# MSH6 – DNA mismatch repair protein MSH6 in Saccharomyces cerevisiae

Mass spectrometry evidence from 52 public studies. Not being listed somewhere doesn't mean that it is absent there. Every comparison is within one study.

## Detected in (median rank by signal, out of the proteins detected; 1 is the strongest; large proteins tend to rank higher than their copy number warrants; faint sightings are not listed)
• cultured cells  no. 1500 of 3700 (42 studies, middle half 1200 to 1700)

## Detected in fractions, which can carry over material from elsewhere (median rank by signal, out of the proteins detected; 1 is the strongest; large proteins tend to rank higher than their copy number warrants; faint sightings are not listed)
• cultured cells, chromatin  no. 340 of 4300 (2 studies, 150 to 520)
• cultured cells, nucleus  no. 640 of 3400 (1 study)

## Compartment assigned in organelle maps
• nucleus  yeast cells

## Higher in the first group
• nitrogen limitation (C/N 50) vs carbon limitation, in Saccharomyces cerevisiae chemostat cultures at dilution rate 0.2 per hour: 1.3-fold (n=2)
• Hsf1 depletion with Msn2/Msn4 deletion vs control strain, at 37 °C for 30 min, in Saccharomyces cerevisiae anchor-away strain cells: 1.8-fold (n=3)

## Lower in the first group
• tunicamycin (4 h) vs untreated, in wild-type Saccharomyces cerevisiae cells grown in SCD medium: 1.8-fold (n=4)
• 46 °C for 30 min vs 25 °C, in soluble fraction of Saccharomyces cerevisiae cultures: 3.2-fold (n=3)
• 2 ug/ml tunicamycin (3 h) vs untreated, in whole-cell homogenate of Saccharomyces cerevisiae (strain SSY122) cells grown in SCD medium: 3.1-fold (n=3)

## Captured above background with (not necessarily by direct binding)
• telomeric DNA bait vs control DNA bait pull-down, in pull-downs with DNA baits from soluble protein extracts of wild-type Saccharomyces cerevisiae cells: 2.2-fold (n=4)
• Pab1-TAP pull-down vs total extract, in TAP-tag purifications from Saccharomyces cerevisiae cells vs total protein extract of Saccharomyces cerevisiae cells: 7.6-fold (n=3)
• GFP-Psf2 pull-down vs untagged control, hydroxyurea-arrested S phase, in anti-GFP pull-downs from Saccharomyces cerevisiae cells: 3.6-fold (n=3)

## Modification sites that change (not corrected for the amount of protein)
• S102 phosphorylation (Q03834): nitrogen starvation vs exponential growth, wild type, in Saccharomyces cerevisiae wild-type cells grown in synthetic dextrose complete medium: 1.6-fold lower (n=6)
• S102 phosphorylation (Q03834): starvation vs exponential growth, in Saccharomyces cerevisiae BY4741 cells: quantified only in Exponential (n=2)
• S102 phosphorylation (Q03834): SPO11 (DNA breaks) vs spo11-Y135F catalytic mutant (no breaks), in meiotic prophase-arrested ndt80 pph3 deletion Saccharomyces cerevisiae diploid cells: 7.3-fold higher (n=3)
• S129 phosphorylation (Q03834): nitrogen starvation vs exponential growth, wild type, in Saccharomyces cerevisiae wild-type cells grown in synthetic dextrose complete medium: 1.6-fold lower (n=6)
• S130 phosphorylation (Q03834): nitrogen starvation vs exponential growth, wild type, in Saccharomyces cerevisiae wild-type cells grown in synthetic dextrose complete medium: 1.6-fold lower (n=6)
• S130 phosphorylation (Q03834): starvation vs exponential growth, in Saccharomyces cerevisiae BY4741 cells: 9.6-fold lower (n=2)
• S145 phosphorylation (Q03834): rim15 deletion vs wild type, both treated with rapamycin for 1 h, in Saccharomyces cerevisiae cells grown in synthetic dextrose complete medium: 2.9-fold higher (n=3)
• S145 phosphorylation (Q03834): rapamycin for 1 h vs untreated, in npr1 deletion cells, in Saccharomyces cerevisiae cells grown in synthetic dextrose complete medium: 1.7-fold lower (n=3)
• S145 phosphorylation (Q03834): nitrogen starvation vs exponential growth, wild type, in Saccharomyces cerevisiae wild-type cells grown in synthetic dextrose complete medium: 1.7-fold lower (n=6)
• S145 phosphorylation (Q03834): starvation vs exponential growth, in Saccharomyces cerevisiae BY4741 cells: 2.7-fold lower (n=2)
• S150 phosphorylation (Q03834): starvation vs exponential growth, in Saccharomyces cerevisiae BY4741 cells: 2-fold lower (n=2)
• S258 phosphorylation (Q03834): nitrogen starvation vs exponential growth, wild type, in Saccharomyces cerevisiae wild-type cells grown in synthetic dextrose complete medium: 1.7-fold lower (n=6)
• S40 phosphorylation (Q03834): nitrogen starvation vs exponential growth, wild type, in Saccharomyces cerevisiae wild-type cells grown in synthetic dextrose complete medium: 2.3-fold lower (n=6)
• T122 phosphorylation (Q03834): nitrogen starvation vs exponential growth, wild type, in Saccharomyces cerevisiae wild-type cells grown in synthetic dextrose complete medium: 1.5-fold higher (n=6)
• T19 phosphorylation (Q03834): nitrogen starvation vs exponential growth, wild type, in Saccharomyces cerevisiae wild-type cells grown in synthetic dextrose complete medium: 1.6-fold lower (n=6)
• T42 phosphorylation (Q03834): rim15 deletion vs wild type, both treated with rapamycin for 1 h, in Saccharomyces cerevisiae cells grown in synthetic dextrose complete medium: 2.9-fold lower (n=3)
• T42 phosphorylation (Q03834): nitrogen starvation vs exponential growth, wild type, in Saccharomyces cerevisiae wild-type cells grown in synthetic dextrose complete medium: 1.8-fold lower (n=6)